**F-box only protein 42 (FBXO42) in Homo sapiens [Q6P3S6]**

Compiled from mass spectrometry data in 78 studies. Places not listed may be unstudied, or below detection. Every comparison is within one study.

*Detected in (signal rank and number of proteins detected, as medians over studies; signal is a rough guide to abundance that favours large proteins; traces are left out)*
- HEK293 Flp-In cells	#1800 of 8400 (1 study)
- VL-17A cells	#2600 of 6100 (1 study)
- choroid plexus organoids	#2900 of 6300 (1 study)
- umbilical vein endothelial cells	#3800 of 6500 (1 study)
- induced neurons	#4200 of 8000 (2 studies, 3500 to 5000)
- iPSC-derived dopaminergic neurons	#4500 of 8800 (1 study)
- HCT116 cells	#4700 of 9700 (2 studies, 4200 to 5200)
- T-REx-293 cells	#4600 of 8900 (1 study)
- iPSC-derived neurons	#4400 of 8200 (2 studies, 4200 to 4600)
- interventricular septum	#3700 of 5400 (1 study)
- Flp-In T-REx 293 cells	#4600 of 8300 (1 study)
- U2OS cells	#4800 of 8800 (2 studies, 3100 to 6600)
- SaOS-2 cells	#4300 of 7000 (1 study)
- LP-1 cells	#4700 of 8100 (1 study)
- articular chondrocytes	#4500 of 7200 (1 study)
- cortical organoids	#4100 of 6100 (1 study)
- Ramos cells	#4400 of 6800 (1 study)
- K562 cells	#4900 of 8100 (5 studies, 4000 to 5800)
- cerebral organoids	#4500 of 6800 (2 studies, 3900 to 5200)
- Jurkat cells	#5100 of 8400 (2 studies, 3900 to 6200)
- organotypic epidermis	#4500 of 6700 (1 study)
- HEK293 cells	#5200 of 8700 (3 studies, 4600 to 6600)
- MM.1S cells	#5100 of 8300 (1 study)
- HEK293T cells	#5400 of 9000 (4 studies, 4700 to 6600)
- BT-549 cells	#5000 of 7500 (1 study)
- Flp-In 293 cells	#5100 of 7700 (1 study)
- endothelial colony forming cells	#5400 of 8300 (1 study)
- MIA PaCa-2 cells	#5600 of 8600 (1 study)
- RC-K8 cells	#5300 of 7800 (1 study)
- NALM-6 cells	#5600 of 8100 (1 study)
- HMC3 cells	#5600 of 8200 (1 study)
- HUVEC	#5800 of 8500 (1 study)
- medulloblastoma	#5700 of 8200 (1 study)
- iPSC-derived macrophages	#6000 of 9100 (1 study)
- PC-3 cells	#5700 of 8300 (2 studies, 5200 to 6300)
- MDA-MB-468 cells	#6600 of 11000 (1 study)
- aortic endothelial cells	#5900 of 8600 (1 study)
- medulloblastoma tumor	#5800 of 8300 (1 study)
- MAST109 cells	#5900 of 8700 (1 study)
- SH-SY5Y cells	#6100 of 9200 (2 studies, 6100 to 6200)
- brain endothelial cells	#5900 of 8500 (1 study)
- Merkel cell carcinoma xenograft tumor (Homo sapiens with Mus musculus)	#6600 of 11000 (1 study)
- NCI-H660 cells	#6300 of 9500 (1 study)
- lymphoma cell lines	#6200 of 9100 (1 study)
- prostate cancer cells	#6400 of 9600 (1 study)
- HAP1 cells	#6200 of 9000 (2 studies, 5900 to 6600)
- LS180 cells	#6900 of 11000 (1 study)
- Huh7 cells	#7100 of 11000 (1 study)
- SK-MEL-28 cells	#7200 of 11000 (1 study)
- 1321N1 cells	#7400 of 11000 (1 study)

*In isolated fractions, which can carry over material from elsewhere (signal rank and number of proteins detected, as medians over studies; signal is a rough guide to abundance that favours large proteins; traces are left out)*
- angular gyrus, sarkosyl-insoluble fraction	#880 of 7500 (1 study)

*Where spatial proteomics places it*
- cytosol	HEK293 cells, SGBS adipocytes, iNeurons
- cytosol, including cytoskeleton	MCF7 cells

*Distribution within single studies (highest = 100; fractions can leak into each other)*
- HCC38 cells 100, MDA-MB-157 cells 79, CAL-51 cells 61, BT-20 cells 60, down to HCC1143 cells 43

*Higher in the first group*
- FACS-purified hCD45+ hCD33+ leukemic blasts from acute myeloid leukemia | second-passage xenograft vs primary sample | quantified only in Xenograft P2 (n=5)
- 10-week cortical organoids differentiated from human induced pluripotent stem cells vs human induced pluripotent stem cells (UCLiOO017-A-1 line) | cortical organoids (IDMA medium) vs undifferentiated iPSCs | 1.7-fold (n=3)
- cultured human cells | FBL knockdown vs scrambled control, 48 h | 1.3-fold (n=3)
- human neural stem cells differentiated in culture for 14 days vs human neural stem cells in culture | 14 days of differentiation (PBS) vs undifferentiated | 1.5-fold (n=3)
- human HEK293T cells | MLN4924 (2 µM, 24 h) vs DMSO | 2.1-fold (n=3)
- human HT-1080 fibrosarcoma cells | RSL3 vs vehicle (DMSO) | 1.3-fold (n=3)
- human hiPSC-derived Ngn2-induced neurons vs human hiPSCs | Ngn2-induced neurons (18 days) vs hiPSCs | 6.1-fold (n=2)
- H9 human embryonic stem cells differentiating into induced neurons by NGN2 induction | day 1 vs day 0 of neuronal differentiation | 1.5-fold (n=2)
- H9 human embryonic stem cells differentiating into induced neurons by NGN2 induction | day 2 vs day 0 of neuronal differentiation | 1.8-fold (n=2)
- H9 human embryonic stem cells differentiating into induced neurons by NGN2 induction | day 4 vs day 0 of neuronal differentiation | 1.5-fold (n=2)
- H9 human embryonic stem cells differentiating into induced neurons by NGN2 induction | day 6 vs day 0 of neuronal differentiation | 1.6-fold (n=2)
- H9 human embryonic stem cells differentiating into induced neurons by NGN2 induction | day 12 vs day 0 of neuronal differentiation | 1.8-fold (n=2)
- human iPSC-derived cells carrying doxycycline-inducible NGN2, cultured feeder-free | day 7 of neuronal induction vs undifferentiated iPSCs | 1.6-fold (n=3)
- human iPSC-derived cells carrying doxycycline-inducible NGN2, cultured feeder-free | day 14 of neuronal induction vs undifferentiated iPSCs | 2.2-fold (n=3)
- human KOLF2.1J iPSCs differentiated into neurons in culture | day 7 of neuronal differentiation vs undifferentiated iPSCs | 2.1-fold (n=5)
- human KOLF2.1J iPSCs differentiated into neurons in culture | day 10 of neuronal differentiation vs undifferentiated iPSCs | 2.9-fold (n=5)
- human KOLF2.1J iPSCs differentiated into neurons in culture | day 14 of neuronal differentiation vs undifferentiated iPSCs | 2.9-fold (n=5)
- human KOLF2.1J iPSCs differentiated into neurons in culture | day 21 of neuronal differentiation vs undifferentiated iPSCs | 3.7-fold (n=5)
- human KOLF2.1J iPSCs differentiated into neurons in culture | day 28 of neuronal differentiation vs undifferentiated iPSCs | 3.7-fold (n=5)
- human LNCaP cells | compound T (48 h) vs DMSO | 2.1-fold (n=3)
- human LUHMES cells differentiated towards neurons in culture | day 15 of differentiation vs day 0, wild type | quantified only in WT day 15 (n=3)
- in vitro differentiated human SGBS adipocytes | 10 µM TCBPA vs DMSO (8 days) | 1.5-fold (n=4)
- human naive pluripotent stem cells differentiated in 2D culture toward trophectoderm | 2% DMSO vs N2B27 medium without DMSO | 1.6-fold

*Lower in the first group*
- brain organoids derived from human induced pluripotent stem cells | prototypic OROV BeAn infection vs mock | 1.6-fold (n=3)
- brain organoids derived from human induced pluripotent stem cells | novel reassortant OROV infection vs mock | 1.8-fold (n=3)
- human MM.1S multiple myeloma cells | E14 (1 µM, 18 h) vs DMSO | 1.6-fold (n=4)
- human PANC-1 pancreatic cancer cells | PRLX-93936 (500 nM, 10 h) vs DMSO | 1.6-fold (n=3)
- human SW1222 colorectal cancer cells | acidic pH 6.4 vs pH 7.4, both in hypoxia | 1.6-fold (n=3)

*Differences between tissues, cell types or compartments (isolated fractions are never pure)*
- Homo sapiens CD4+ T cells | nucleus vs cytosol, resting cells | 2.2-fold lower (n=3)
- Homo sapiens CD4+ T cells | membrane/organelle fraction vs cytosol, resting cells | 1.6-fold lower (n=3)
- Homo sapiens foreskin fibroblasts | nuclear vs cytoplasmic fraction, mock-infected | 9.1-fold higher (n=3)

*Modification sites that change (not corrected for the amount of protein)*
- S365 phosphorylation (Q6P3S6): human DLD-1 cells | 10% serum (10 min) vs untreated | 2.2-fold higher (n=4)
- S365 phosphorylation (Q6P3S6): human ML-1 cells | 10% serum (10 min) vs untreated | 2.4-fold higher (n=4)
- S365 phosphorylation (Q6P3S6): human skin-derived mast cells cultured from skin | SCF (30 min) vs untreated | 1.9-fold lower (n=3)
- S365 phosphorylation (Q6P3S6): human skin-derived mast cells cultured from foreskin tissue | SCF (30 min) vs untreated | 1.9-fold lower (n=3)
- S367 phosphorylation (Q6P3S6): human RPE1 epithelial cells | DYRK1B-SFB overexpression (doxycycline, 36 h) vs DYRK1B control line | 2.2-fold lower (n=2)
- S373 phosphorylation (Q6P3S6): human BT-474 cells | 10% serum (10 min) vs untreated | 37-fold higher (n=4)
- S373 phosphorylation (Q6P3S6): human cardiac myocytes (HCM) in culture | 10% serum (10 min) vs untreated | 63-fold higher (n=4)
- S373 phosphorylation (Q6P3S6): human ML-1 cells | 10% serum (10 min) vs untreated | 37-fold higher (n=4)
- S429 phosphorylation (Q6P3S6): human skin-derived mast cells cultured from skin | SCF (8 min) vs untreated | 1.9-fold lower (n=3)
- S429 phosphorylation (Q6P3S6): human skin-derived mast cells cultured from skin | SCF (30 min) vs untreated | 2.2-fold lower (n=3)
- S429 phosphorylation (Q6P3S6): human skin-derived mast cells cultured from foreskin tissue | SCF (8 min) vs untreated | 1.9-fold lower (n=3)
- S429 phosphorylation (Q6P3S6): human skin-derived mast cells cultured from foreskin tissue | SCF (30 min) vs untreated | 2.2-fold lower (n=3)
- S429 phosphorylation (Q6P3S6): human pluripotent stem cells differentiating into cerebral organoids | 8 days vs 0 min of differentiation | 1.5-fold higher (n=4)
- S488 phosphorylation (Q6P3S6): human 59M ovarian cancer cells | CT45 siRNA vs control siRNA, untreated | 2-fold lower (n=4)
- S488 phosphorylation (Q6P3S6): human NCI-H358 lung cancer cells | MRTX1257 (72 h) vs DMSO | 1.5-fold higher (n=4)
- S488 phosphorylation (Q6P3S6): human PANC-1 pancreatic carcinoma cells | vvDD-IL2 vaccinia virus infection vs mock | 1.6-fold lower (n=4)
- S488 phosphorylation (Q6P3S6): human pluripotent stem cells differentiating into cerebral organoids | 4 days vs 0 min of differentiation | 1.8-fold higher (n=4)
- S488 phosphorylation (Q6P3S6): human pluripotent stem cells differentiating into cerebral organoids | 8 days vs 0 min of differentiation | 2-fold higher (n=4)
- S499 phosphorylation (Q6P3S6): human BT-474 cells | 10% serum (10 min) vs untreated | 3.2-fold lower (n=4)
- S499 phosphorylation (Q6P3S6): human DLD-1 cells | 10% serum (10 min) vs untreated | 2.8-fold lower (n=4)
- S499 phosphorylation (Q6P3S6): human HaCaT cells | 10% serum (10 min) vs untreated | 2.7-fold lower (n=4)
- S545 phosphorylation (Q6P3S6): human ML-1 cells | 10% serum (10 min) vs untreated | 1.6-fold higher (n=4)
- S578 phosphorylation (Q6P3S6): human HaCaT cells | 10% serum (10 min) vs untreated | 62-fold higher (n=4)
- S587 phosphorylation (Q6P3S6): human DLD-1 cells | 10% serum (10 min) vs untreated | 2-fold lower (n=4)
- S587 phosphorylation (Q6P3S6): human HaCaT cells | 10% serum (10 min) vs untreated | 23-fold lower (n=4)
- T378 phosphorylation (Q6P3S6): human HaCaT cells | 10% serum (10 min) vs untreated | 2.7-fold lower (n=4)